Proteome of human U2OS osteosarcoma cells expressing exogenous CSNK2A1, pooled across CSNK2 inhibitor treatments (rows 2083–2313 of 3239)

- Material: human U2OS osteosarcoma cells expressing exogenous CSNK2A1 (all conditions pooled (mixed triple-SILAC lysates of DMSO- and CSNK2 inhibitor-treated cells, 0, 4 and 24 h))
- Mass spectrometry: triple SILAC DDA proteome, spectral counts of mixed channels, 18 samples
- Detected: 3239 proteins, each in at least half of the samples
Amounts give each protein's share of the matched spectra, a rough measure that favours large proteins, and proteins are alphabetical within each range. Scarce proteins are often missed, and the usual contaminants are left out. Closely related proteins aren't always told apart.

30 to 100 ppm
- AARS2, Alanine--tRNA ligase, mitochondrial [Q5JTZ9]
- ABRACL, Costars family protein ABRACL [Q9P1F3]
- ACSF2, Medium-chain acyl-CoA ligase ACSF2, mitochondrial [Q96CM8]
- ACSL1, Long-chain-fatty-acid--CoA ligase 1 [P33121]
- ACY1, Aminoacylase-1 [Q03154]
- ACYP1, Acylphosphatase-1 [P07311]
- ALDH6A1, Methylmalonate-semialdehyde/malonate-semialdehyde dehydrogenase [acylating], mitochondrial [Q02252]
- AP2S1, AP-2 complex subunit sigma [P53680]
- APOE, Apolipoprotein E [P02649]
- ARFGAP2, ADP-ribosylation factor GTPase-activating protein 2 [Q8N6H7]
- ARFGEF2, Brefeldin A-inhibited guanine nucleotide-exchange protein 2 [Q9Y6D5]
- ARIH1, E3 ubiquitin-protein ligase ARIH1 [Q9Y4X5]
- ARL2BP, ADP-ribosylation factor-like protein 2-binding protein [Q9Y2Y0]
- ARMT1, Damage-control phosphatase ARMT1 [Q9H993]
- ASF1A, Histone chaperone ASF1A [Q9Y294]
- ASF1B, Histone chaperone ASF1B [Q9NVP2]
- ASL, Argininosuccinate lyase [P04424]
- ATAD1, Outer mitochondrial transmembrane helix translocase [Q8NBU5]
- BCL2L13, Bcl-2-like protein 13 [Q9BXK5]
- BROX, BRO1 domain-containing protein BROX [Q5VW32]
- BUD23, 18S rRNA (guanine-N(7))-methyltransferase [O43709]
- CAMK2D/CAMK2A, Calcium/calmodulin-dependent protein kinase type II subunit delta [Q13557]
- CARM1, Histone-arginine methyltransferase CARM1 [Q86X55]
- CAST, Calpastatin [P20810]
- CCDC51, Mitochondrial potassium channel [Q96ER9]
- CCS, Copper chaperone for superoxide dismutase [O14618]
- CDC16, Cell division cycle protein 16 homolog [Q13042]
- CDC42EP1, Cdc42 effector protein 1 [Q00587]
- CDK5RAP3, CDK5 regulatory subunit-associated protein 3 [Q96JB5]
- CDK6, Cyclin-dependent kinase 6 [Q00534]
- CDK7/DCLK3, Cyclin-dependent kinase 7 [P50613]
- CDK9/CDK18/CDK13, Cyclin-dependent kinase 9 [P50750]
- CHCHD2P9/CHCHD2, Putative coiled-coil-helix-coiled-coil-helix domain-containing protein CHCHD2P9, mitochondrial [Q5T1J5]
- CHD1L, Chromodomain-helicase-DNA-binding protein 1-like [Q86WJ1]
- CHMP4A, Charged multivesicular body protein 4a [Q9BY43]
- CLEC16A, Protein CLEC16A [Q2KHT3]
- CLIP1, CAP-Gly domain-containing linker protein 1 [P30622]
- CLNS1A, Methylosome subunit pICln [P54105]
- CMSS1, Protein CMSS1 [Q9BQ75]
- COMMD2, COMM domain-containing protein 2 [Q86X83]
- COMMD3, COMM domain-containing protein 3 [Q9UBI1]
- COMMD5, COMM domain-containing protein 5 [Q9GZQ3]
- COPS7A, COP9 signalosome complex subunit 7a [Q9UBW8]
- COX7A2, Cytochrome c oxidase subunit 7A2, mitochondrial [P14406]
- CRABP2, Cellular retinoic acid-binding protein 2 [P29373]
- CRYZL1, Quinone oxidoreductase-like protein 1 [O95825]
- CSTB, Cystatin-B [P04080]
- CTNNA2, Catenin alpha-2 [P26232]
- CUL5, Cullin-5 [Q93034]
- DDB2, DNA damage-binding protein 2 [Q92466]
- DDX20, Probable ATP-dependent RNA helicase DDX20 [Q9UHI6]
- DDX49, Probable ATP-dependent RNA helicase DDX49 [Q9Y6V7]
- DDX52, Probable ATP-dependent RNA helicase DDX52 [Q9Y2R4]
- DERA, Deoxyribose-phosphate aldolase [Q9Y315]
- DHFR/DHFR2, Dihydrofolate reductase [P00374]
- DIDO1, Death-inducer obliterator 1 [Q9BTC0]
- DLGAP5, Disks large-associated protein 5 [Q15398]
- DNAJB2, DnaJ homolog subfamily B member 2 [P25686]
- DNMBP, Dynamin-binding protein [Q6XZF7]
- DTX3L, E3 ubiquitin-protein ligase DTX3L [Q8TDB6]
- DUSP12, Dual specificity protein phosphatase 12 [Q9UNI6]
- EDC3, Enhancer of mRNA-decapping protein 3 [Q96F86]
- EHBP1L1, EH domain-binding protein 1-like protein 1 [Q8N3D4]
- EMC3, ER membrane protein complex subunit 3 [Q9P0I2]
- EPN1, Epsin-1 [Q9Y6I3]
- EPS15L1, Epidermal growth factor receptor substrate 15-like 1 [Q9UBC2]
- ERLIN2, Erlin-2 [O94905]
- EXOC5, Exocyst complex component 5 [O00471]
- EXOC7, Exocyst complex component 7 [Q9UPT5]
- EXOSC8, Exosome complex component RRP43 [Q96B26]
- FBLL1, RNA 2'-O-methyltransferase FBLL1 [A6NHQ2]
- FCF1, rRNA-processing protein FCF1 homolog [Q9Y324]
- FLAD1, FAD synthase [Q8NFF5]
- FRYL, Protein furry homolog-like [O94915]
- FSD1, Fibronectin type III and SPRY domain-containing protein 1 [Q9BTV5]
- GABARAPL2, Gamma-aminobutyric acid receptor-associated protein-like 2 [P60520]
- GATD3, Glutamine amidotransferase-like class 1 domain-containing protein 3, mitochondrial [P0DPI2]
- GBA1, Lysosomal acid glucosylceramidase [P04062]
- GEMIN4, Gem-associated protein 4 [P57678]
- GET4, Golgi to ER traffic protein 4 homolog [Q7L5D6]
- GGA1, ADP-ribosylation factor-binding protein GGA1 [Q9UJY5]
- GINS3, DNA replication complex GINS protein PSF3 [Q9BRX5]
- GMPR2, GMP reductase 2 [Q9P2T1]
- GNPDA2, Glucosamine-6-phosphate deaminase 2 [Q8TDQ7]
- GOLPH3, Golgi phosphoprotein 3 [Q9H4A6]
- GSDME, Gasdermin-E [O60443]
- GTF2B, Transcription initiation factor IIB [Q00403]
- GTF3C1, General transcription factor 3C polypeptide 1 [Q12789]
- GTF3C4, General transcription factor 3C polypeptide 4 [Q9UKN8]
- GTF3C5, General transcription factor 3C polypeptide 5 [Q9Y5Q8]
- GTPBP10, GTP-binding protein 10 [A4D1E9]
- HDGFL2, Hepatoma-derived growth factor-related protein 2 [Q7Z4V5]
- HEXA, Beta-hexosaminidase subunit alpha [P06865]
- HEXIM1, Protein HEXIM1 [O94992]
- HLA-B/HLA-E, HLA class I histocompatibility antigen, B alpha chain [P01889]
- HLA-C, HLA class I histocompatibility antigen, C alpha chain [P10321]
- HSD17B12, Very-long-chain 3-oxoacyl-CoA reductase [Q53GQ0]
- IK, Protein Red [Q13123]
- IMP3, U3 small nucleolar ribonucleoprotein protein IMP3 [Q9NV31]
- INTS13, Integrator complex subunit 13 [Q9NVM9]
- ITGB5, Integrin beta-5 [P18084]
- KAT7, Histone acetyltransferase KAT7 [O95251]
- KRR1, KRR1 small subunit processome component homolog [Q13601]
- LAMTOR2, Ragulator complex protein LAMTOR2 [Q9Y2Q5]
- LIN7A/LIN7C, Protein lin-7 homolog A [O14910]
- LSS, Lanosterol synthase [P48449]
- LZTFL1, Leucine zipper transcription factor-like protein 1 [Q9NQ48]
- MAD1L1, Mitotic spindle assembly checkpoint protein MAD1 [Q9Y6D9]
- MAPK3, Mitogen-activated protein kinase 3 [P27361]
- MARK3/MARK2/MARK4/…, MAP/microtubule affinity-regulating kinase 3 [P27448]
- MCMBP, Mini-chromosome maintenance complex-binding protein [Q9BTE3]
- MED1, Mediator of RNA polymerase II transcription subunit 1 [Q15648]
- MICAL2, [F-actin]-monooxygenase MICAL2 [O94851]
- MLH1, DNA mismatch repair protein Mlh1 [P40692]
- MRPL10, Large ribosomal subunit protein uL10m [Q7Z7H8]
- MRPL15, Large ribosomal subunit protein uL15m [Q9P015]
- MRPL16, Large ribosomal subunit protein uL16m [Q9NX20]
- MRPL21, Large ribosomal subunit protein bL21m [Q7Z2W9]
- MRPL47, Large ribosomal subunit protein uL29m [Q9HD33]
- MRPL48, Large ribosomal subunit protein mL48 [Q96GC5]
- MRPL9, Large ribosomal subunit protein bL9m [Q9BYD2]
- MRPS10, Small ribosomal subunit protein uS10m [P82664]
- MRPS23, Small ribosomal subunit protein mS23 [Q9Y3D9]
- MRPS5, Small ribosomal subunit protein uS5m [P82675]
- MTA3, Metastasis-associated protein MTA3 [Q9BTC8]
- MTPN, Myotrophin [P58546]
- MTX1, Metaxin-1 [Q13505]
- NAA40, N-alpha-acetyltransferase 40 [Q86UY6]
- NCLN, BOS complex subunit NCLN [Q969V3]
- NDUFA11, NADH dehydrogenase [ubiquinone] 1 alpha subcomplex subunit 11 [Q86Y39]
- NDUFA4, Cytochrome c oxidase subunit NDUFA4 [O00483]
- NDUFB10, NADH dehydrogenase [ubiquinone] 1 beta subcomplex subunit 10 [O96000]
- NEDD1, Protein NEDD1 [Q8NHV4]
- NEFL, Neurofilament light polypeptide [P07196]
- NEK7/NEK6, Serine/threonine-protein kinase Nek7 [Q8TDX7]
- NEMF, Ribosome quality control complex subunit NEMF [O60524]
- NME3, Nucleoside diphosphate kinase 3 [Q13232]
- NUDCD2, NudC domain-containing protein 2 [Q8WVJ2]
- NUMB, Protein numb homolog [P49757]
- NUP153, Nuclear pore complex protein Nup153 [P49790]
- NUSAP1, Nucleolar and spindle-associated protein 1 [Q9BXS6]
- NXN, Nucleoredoxin [Q6DKJ4]
- OSGEP, tRNA N6-adenosine threonylcarbamoyltransferase [Q9NPF4]
- OSTF1, Osteoclast-stimulating factor 1 [Q92882]
- PACSIN3, Protein kinase C and casein kinase substrate in neurons protein 3 [Q9UKS6]
- PARP2, Poly [ADP-ribose] polymerase 2 [Q9UGN5]
- PDE12, 2',5'-phosphodiesterase 12 [Q6L8Q7]
- PHAX, Phosphorylated adapter RNA export protein [Q9H814]
- PIGT, GPI-anchor transamidase component PIGT [Q969N2]
- PIH1D1, PIH1 domain-containing protein 1 [Q9NWS0]
- PIP4K2A, Phosphatidylinositol 5-phosphate 4-kinase type-2 alpha [P48426]
- PITPNA, Phosphatidylinositol transfer protein alpha isoform [Q00169]
- PKP2, Plakophilin-2 [Q99959]
- PLOD2, Procollagen-lysine,2-oxoglutarate 5-dioxygenase 2 [O00469]
- PNO1, RNA-binding protein PNO1 [Q9NRX1]
- POLR1A, DNA-directed RNA polymerase I subunit RPA1 [O95602]
- PON2, Serum paraoxonase/arylesterase 2 [Q15165]
- POU2F2/POU2F1/POU2F3, POU domain, class 2, transcription factor 2 [P09086]
- PPP1R9B/PPP1R9A, Neurabin-2 [Q96SB3]
- PPP4R2, Serine/threonine-protein phosphatase 4 regulatory subunit 2 [Q9NY27]
- PPP6R3, Serine/threonine-protein phosphatase 6 regulatory subunit 3 [Q5H9R7]
- PRCC, Proline-rich protein PRCC [Q92733]
- PRMT3, Protein arginine N-methyltransferase 3 [O60678]
- PSMG3, Proteasome assembly chaperone 3 [Q9BT73]
- RAB23, Ras-related protein Rab-23 [Q9ULC3]
- RAB35, Ras-related protein Rab-35 [Q15286]
- RAB3GAP1, Rab3 GTPase-activating protein catalytic subunit [Q15042]
- RAB3GAP2, Rab3 GTPase-activating protein non-catalytic subunit [Q9H2M9]
- RAI14, Ankycorbin [Q9P0K7]
- RANBP3, Ran-binding protein 3 [Q9H6Z4]
- RBBP5, Retinoblastoma-binding protein 5 [Q15291]
- RBM15, RNA-binding protein 15 [Q96T37]
- RBM26, RNA-binding protein 26 [Q5T8P6]
- RCOR3/RCOR1, REST corepressor 3 [Q9P2K3]
- RNF213, E3 ubiquitin-protein ligase RNF213 [Q63HN8]
- RPA2, Replication protein A 32 kDa subunit [P15927]
- RPS27L, Ribosomal protein eS27-like [Q71UM5]
- RPS29, Small ribosomal subunit protein uS14 [P62273]
- RRP1, Ribosomal RNA processing protein 1 homolog A [P56182]
- SAAL1, Protein SAAL1 [Q96ER3]
- SAMM50, Sorting and assembly machinery component 50 homolog [Q9Y512]
- SAP18, Histone deacetylase complex subunit SAP18 [O00422]
- SCPEP1, Retinoid-inducible serine carboxypeptidase [Q9HB40]
- SCRN2, Secernin-2 [Q96FV2]
- SDSL, Serine dehydratase-like [Q96GA7]
- SEC61G, Protein transport protein Sec61 subunit gamma [P60059]
- SHMT1, Serine hydroxymethyltransferase, cytosolic [P34896]
- SLC16A1, Monocarboxylate transporter 1 [P53985]
- SLC25A1, Tricarboxylate transport protein, mitochondrial [P53007]
- SLC25A18/SLC25A22, Mitochondrial glutamate carrier 2 [Q9H1K4]
- SLIRP, SRA stem-loop-interacting RNA-binding protein, mitochondrial [Q9GZT3]
- SMNDC1, Survival of motor neuron-related-splicing factor 30 [O75940]
- SMPD4, Sphingomyelin phosphodiesterase 4 [Q9NXE4]
- SNX3, Sorting nexin-3 [O60493]
- SPTLC2, Serine palmitoyltransferase 2 [O15270]
- SQSTM1, Sequestosome-1 [Q13501]
- SRP9, Signal recognition particle 9 kDa protein [P49458]
- STK25/STK26, Serine/threonine-protein kinase 25 [O00506]
- SUCLG1, Succinate--CoA ligase [ADP/GDP-forming] subunit alpha, mitochondrial [P53597]
- SUGP2, SURP and G-patch domain-containing protein 2 [Q8IX01]
- SUPV3L1, ATP-dependent RNA helicase SUPV3L1, mitochondrial [Q8IYB8]
- SYAP1, Synapse-associated protein 1 [Q96A49]
- TBCE, Tubulin-specific chaperone E [Q15813]
- TERF2, Telomeric repeat-binding factor 2 [Q15554]
- THY1, Thy-1 membrane glycoprotein [P04216]
- TIA1, Cytotoxic granule associated RNA binding protein TIA1 [P31483]
- TM9SF2, Transmembrane 9 superfamily member 2 [Q99805]
- TM9SF4, Transmembrane 9 superfamily member 4 [Q92544]
- TMED1, Transmembrane emp24 domain-containing protein 1 [Q13445]
- TNPO2, Transportin-2 [O14787]
- TNS2/TNS3, Tensin-2 [Q63HR2]
- TRNT1, CCA tRNA nucleotidyltransferase 1, mitochondrial [Q96Q11]
- TRRAP, Transformation/transcription domain-associated protein [Q9Y4A5]
- TTC1, Tetratricopeptide repeat protein 1 [Q99614]
- TUBAL3, Tubulin alpha chain-like 3 [A6NHL2]
- TXNDC12, Thioredoxin domain-containing protein 12 [O95881]
- UBE2I, SUMO-conjugating enzyme UBC9 [P63279]
- UBR5, E3 ubiquitin-protein ligase UBR5 [O95071]
- UBXN4, UBX domain-containing protein 4 [Q92575]
- UFSP2, Ufm1-specific protease 2 [Q9NUQ7]
- URM1, Ubiquitin-related modifier 1 [Q9BTM9]
- USP47, Ubiquitin carboxyl-terminal hydrolase 47 [Q96K76]
- UTP4, U3 small nucleolar RNA-associated protein 4 homolog [Q969X6]
- VPS33A, Vacuolar protein sorting-associated protein 33A [Q96AX1]
- VPS37B, Vacuolar protein sorting-associated protein 37B [Q9H9H4]
- VPS45, Vacuolar protein sorting-associated protein 45 [Q9NRW7]
- VRK1, Serine/threonine-protein kinase VRK1 [Q99986]
- WDR6, tRNA (34-2'-O)-methyltransferase regulator WDR6 [Q9NNW5]
- WNK4/WNK3/WNK1/…, Serine/threonine-protein kinase WNK4 [Q96J92]
- ZC3H11B/ZC3H11A, Zinc finger CCCH domain-containing protein 11B [A0A1B0GTU1]
- ZNF622, Cytoplasmic 60S subunit biogenesis factor ZNF622 [Q969S3]